# Rfx5 (DNA-binding protein Rfx5) in Mus musculus

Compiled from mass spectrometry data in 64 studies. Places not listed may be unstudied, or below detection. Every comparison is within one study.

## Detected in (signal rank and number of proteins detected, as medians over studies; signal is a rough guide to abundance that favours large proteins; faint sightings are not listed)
- spleen B cells: no. 1600 of 5900 (2 studies, 1500 to 1700)
- cortical GFP-negative cells: no. 1500 of 4700 (1 study)
- B cells: no. 1800 of 6000 (3 studies, 1300 to 2100)
- MIN6 cells: no. 2400 of 8300 (1 study)
- marginal zone B cells: no. 2100 of 4900 (1 study)
- splenic marginal zone B cells: no. 2100 of 4900 (1 study)
- activated B cells: no. 2700 of 7800 (2 studies, 2500 to 2900)
- adipose tissue: no. 2600 of 6500 (1 study)
- oocytes: no. 2400 of 4700 (2 studies, 2300 to 2500)
- microglia: no. 3000 of 7000 (1 study)
- induced regulatory T cells: no. 2300 of 3800 (1 study)
- BV-2 cells: no. 3600 of 8100 (1 study)
- Th2 cells: no. 3900 of 7200 (2 studies, 3600 to 4200)
- liver: no. 3700 of 6500 (4 studies, 2500 to 6900)
- CD4+ T cells: no. 3900 of 7100 (3 studies, 2900 to 3900)
- embryonic fibroblasts: no. 4300 of 7700 (3 studies, 3300 to 5300)
- MEF cells: no. 3500 of 5100 (1 study)
- AML cells: no. 3700 of 5600 (1 study)
- ovary: no. 4400 of 7900 (1 study)
- mast cells: no. 4200 of 6600 (1 study)
- brain: no. 4500 of 7700 (2 studies, 2800 to 6300)
- hepatoma cells: no. 4800 of 8600 (1 study)
- CD8 T cells: no. 4500 of 7100 (3 studies, 4000 to 5200)
- T cells: no. 4200 of 6100 (1 study)
- spleen: no. 4800 of 8100 (5 studies, 1900 to 5400)
- hippocampus: no. 4400 of 6800 (1 study)
- cortical neurons: no. 5000 of 8600 (1 study)
- pancreatic islets: no. 5100 of 8500 (2 studies, 4400 to 5700)
- MutuDC cells: no. 4500 of 6400 (1 study)
- lung: no. 5200 of 8800 (2 studies, 4700 to 5800)
- retina: no. 5200 of 7700 (1 study)
- primary neurons: no. 5800 of 9200 (1 study)
- thymus: no. 5500 of 8000 (1 study)
- glomeruli: no. 6700 of 9700 (1 study)
- kidney: no. 7300 of 11000 (1 study)

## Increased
- Usp30 knockout vs wild type, both restimulated with anti-CD3 for 4.5 h [in vitro activated cytotoxic T lymphocytes from mouse, maintained in IL-2]: 1.9-fold (n=4)
- Lrrc58 siRNA B vs scramble siRNA [primary hepatocytes isolated from mouse liver, cultured]: 1.3-fold (n=5)
- wild-type Citrobacter rodentium infection vs uninfected [intestinal epithelial cells isolated from the colon of mice]: 1.9-fold (n=2)
- Ndufs4 knockout vs non-targeting control [allograft tumors of mouse melanoma cells grown in C57BL/6 mice]: 1.6-fold (n=4)
- 4 weeks vs 1 week of age [spleen of C57BL/6J mice]: 2.8-fold (n=10)

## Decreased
- LPS + IL-4 stimulation vs naive [primary B cells from mouse lymph nodes, activated in culture]: 2.4-fold (n=3)
- activated vs naive [primary B cells from mouse lymph nodes]: 2.2-fold (n=3)
- LPS and IL-4 (24 h) vs naive [CD19+ B cells sorted from lymph nodes of adult C57BL/6 mice]: 1.8-fold (n=3)
- TLR9 ligand added vs none, in wild-type B cells stimulated with anti-IgM and anti-CD40 [splenic CD23+ B cells from mice, purified and stimulated in vitro]: 1.5-fold (n=4)
- TLR9 ligand added vs none, in Rock1 knockout B cells stimulated with anti-IgM and anti-CD40 [splenic CD23+ B cells from mice, purified and stimulated in vitro]: 1.4-fold (n=4)
- anti-CD40 + IL-4 (40 h) vs naive [B cells purified from lymph nodes of adult C57BL/6 mice]: 2.1-fold (n=3)
- anti-IgM (40 h) vs naive [B cells purified from lymph nodes of adult C57BL/6 mice]: 3.9-fold (n=3)
- anti-IgM + anti-CD40 (40 h) vs naive [B cells purified from lymph nodes of adult C57BL/6 mice]: 4.4-fold (n=3)
- anti-IgM + anti-CD40 + IL-4 (40 h) vs naive [B cells purified from lymph nodes of adult C57BL/6 mice]: 4.3-fold (n=3)
- anti-IgM + IL-4 (40 h) vs naive [B cells purified from lymph nodes of adult C57BL/6 mice]: 3.7-fold (n=3)
- Compound 27 Elovl1 inhibitor (7 days) vs vehicle [membrane fraction of bone marrow cells from INR leukemic mice co-cultured with bone marrow endothelial cells]: 2.4-fold (n=3)
- CD3/CD28 stimulation for 48 h vs not stimulated, Foxk1 knockout [CD8+ T cells from wild-type mice]: 2.8-fold (n=4)
- 4 weeks vs 1 week of age [kidney of C57BL/6J mice]: 2.4-fold (n=10)
- low arginine vs normal arginine medium, both with GCN2iB [mouse MBEC4 brain microvascular endothelial cells]: 1.7-fold (n=3)
- 24 h 2D culture of primary hepatocytes vs whole liver [primary hepatocytes isolated from liver of adult male C57BL/6NTac mice and 2D-cultured vs liver of adult male C57BL/6NTac mice]: quantified only in Liver (n=8)
- round spermatids vs late diplotene spermatocytes [sorted male germ cells from mouse testis]: 1.5-fold (n=3)
- early diplotene vs late pachytene spermatocytes [sorted male germ cells from mouse testis]: 2.4-fold (n=3)
- cold (5 °C) vs thermoneutral (30 °C), 3 weeks [subcutaneous white adipose tissue of male C57BL/6J mice]: 2-fold (n=5)

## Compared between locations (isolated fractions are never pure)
- pDC vs cDC2 [Mus musculus]: 1.7-fold lower (n=4)

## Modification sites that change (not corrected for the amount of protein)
- S184 phosphorylation (Q9JL61): TNF vs untreated, both insulin-stimulated [mouse 3T3-L1 adipocytes differentiated in culture]: 1.6-fold higher (n=4)
- S184 phosphorylation (Q9JL61): quizartinib (24 h) vs untreated [mouse Ba/F3 cells expressing FLT3-ITD with the insertion in the juxtamembrane domain]: 1.9-fold higher (n=4)
- S308 phosphorylation (Q9JL61): insulin (100 nM, 10 min) vs no insulin, in MPQ-treated cells [mouse 3T3-L1 adipocytes differentiated in culture]: quantified only in MPQ insulin (n=4)
- S308 phosphorylation (Q9JL61): ruxolitinib and EPO vs EPO alone, wild-type JAK2 [mouse Ba/F3 pro-B cells expressing JAK2]: 5.7-fold lower (n=4)
- S529 phosphorylation (Q9JL61): TNF vs untreated, both insulin-stimulated [mouse 3T3-L1 adipocytes differentiated in culture]: 8.9-fold lower (n=4)
- S529 phosphorylation (Q9JL61): 4OHT induction of cRAF-ErT2 (2 h) vs non-induced, both with DMSO [Erk1-knockout, Erk2-null mouse embryonic stem cells expressing analogue-sensitive Erk2 Q103A and inducible cRAF-ErT2]: 2.2-fold higher (n=3)
- S529 phosphorylation (Q9JL61): 1-NM-PP1 vs DMSO pretreatment, both with 4OHT induction [Erk1-knockout, Erk2-null mouse embryonic stem cells expressing analogue-sensitive Erk2 Q103A and inducible cRAF-ErT2]: 2.6-fold lower (n=3)
- S535 phosphorylation (Q9JL61): JAK2 V617F vs wild-type JAK2, both untreated [mouse Ba/F3 pro-B cells expressing JAK2]: 8.7-fold higher (n=4)
- S535 phosphorylation (Q9JL61): 32 °C vs 37 °C, both in 350 mOsm/l medium [quiescent primary lung fibroblasts from mice, grown to confluence in culture]: 1.6-fold lower (n=2)
- S535 and/or S538 phosphorylation (Q9JL61): insulin (100 nM, 10 min) vs no insulin, in control cells [mouse 3T3-L1 adipocytes differentiated in culture]: quantified only in control insulin (n=6)
- S535 and/or S538 phosphorylation (Q9JL61): insulin (100 nM, 10 min) vs no insulin, in dexamethasone-treated cells [mouse 3T3-L1 adipocytes differentiated in culture]: quantified only in dex insulin (n=4)
- S535 and/or S538 phosphorylation (Q9JL61): insulin (100 nM, 10 min) vs no insulin, in MPQ-treated cells [mouse 3T3-L1 adipocytes differentiated in culture]: quantified only in MPQ insulin (n=4)
- S535 and/or S538 phosphorylation (Q9JL61): chronic insulin vs untreated, both insulin-stimulated [mouse 3T3-L1 adipocytes differentiated in culture]: 9.8-fold lower (n=4)
- S535 and/or S538 phosphorylation (Q9JL61): antimycin A vs untreated, both insulin-stimulated [mouse 3T3-L1 adipocytes differentiated in culture]: 2-fold lower (n=4)
- S538 phosphorylation (Q9JL61): ruxolitinib and EPO vs EPO alone, wild-type JAK2 [mouse Ba/F3 pro-B cells expressing JAK2]: 3.1-fold lower (n=4)